# LOX1.2 – Seed linoleate 9S-lipoxygenase-2, Glycine max [P09439]

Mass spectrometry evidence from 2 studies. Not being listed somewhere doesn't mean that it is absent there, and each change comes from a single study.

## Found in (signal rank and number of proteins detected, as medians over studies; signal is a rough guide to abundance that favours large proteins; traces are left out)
leaf (Glycine max with Tetranychus urticae): #130 of 840 (1 study)
soy milk: #77 of 160 (1 study)

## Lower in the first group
leaves of soybean plants (Glycine max); Tetranychus urticae infestation (21 days) vs not infested: 28-fold (n=3)